Fjoh_3513, 3-deoxy-8-phosphooctulonate synthase in Flavobacterium johnsoniae

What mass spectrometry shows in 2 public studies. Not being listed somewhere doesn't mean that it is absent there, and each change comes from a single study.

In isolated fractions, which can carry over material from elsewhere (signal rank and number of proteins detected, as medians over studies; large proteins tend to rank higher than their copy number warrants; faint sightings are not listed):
cultured cells, outer membrane [no. 290 of 1800 (1 study)]
cultured cells, soluble fraction [no. 390 of 2400 (1 study)]
cultured cells, culture medium [no. 310 of 1200 (1 study)]